## Sus scrofa GARS1 (Glycine--tRNA ligase)

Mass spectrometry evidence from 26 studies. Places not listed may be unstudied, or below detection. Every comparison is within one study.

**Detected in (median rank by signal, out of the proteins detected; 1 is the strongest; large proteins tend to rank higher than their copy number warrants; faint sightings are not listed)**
• IPEC-J2 cells [no. 120 of 2000 (1 study)]
• IPEC-J2 cells (Sus scrofa with Salmonella enterica) [no. 150 of 2100 (1 study)]
• anterior pituitary cells [no. 350 of 6400 (1 study)]
• pancreas [no. 360 of 6500 (2 studies, 240 to 490)]
• pancreatic ductal organoids [no. 480 of 8300 (1 study)]
• pituitary gland [no. 500 of 6400 (1 study)]
• cerebral cortex [no. 480 of 4600 (1 study)]
• caudate nucleus [no. 540 of 5100 (1 study)]
• endometrium [no. 560 of 5100 (1 study)]
• liver [no. 800 of 5600 (1 study)]
• airway leukocytes [no. 790 of 2400 (1 study)]
• longissimus dorsi muscle [no. 1100 of 5100 (1 study)]
• lung lower lobe [no. 940 of 3200 (1 study)]
• jejunum (Sus scrofa domesticus with Porcine epidemic diarrhea virus) [no. 600 of 1300 (1 study)]
• lung upper lobe [no. 940 of 2900 (1 study)]
• kidney [no. 1100 of 3300 (1 study)]
• lung [no. 1300 of 4200 (2 studies, 770 to 1700)]
• lung [no. 1000 of 2800 (2 studies, 230 to 1800)]
• small intestine submucosa [no. 780 of 1300 (1 study)]
• vocal fold [no. 880 of 1600 (1 study)]
• jejunum [no. 800 of 1300 (1 study)]
• artery [no. 1000 of 2100 (1 study)]
• skeletal muscle [no. 1200 of 3000 (1 study)]
• sperm [no. 1000 of 1800 (1 study)]
• heart [no. 1500 of 2400 (1 study)]
• granulosa cells [no. 1800 of 3100 (1 study)]
• heart left ventricle [no. 2000 of 3500 (1 study)]

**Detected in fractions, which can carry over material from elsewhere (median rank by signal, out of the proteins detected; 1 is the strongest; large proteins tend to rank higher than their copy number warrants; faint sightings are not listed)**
• seminal plasma, extracellular vesicles [no. 200 of 1700 (1 study)]
• gastric parietal cells, tubulovesicles [no. 670 of 2400 (1 study)]

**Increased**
• PEDV infection vs uninfected control, in jejunum of 7-day-old piglets: 1.7-fold (n=7)
• 6 months vs 0 months old, large-body Lijiang pigs, in longissimus dorsi muscle of large-body Lijiang pigs: 1.5-fold (n=3)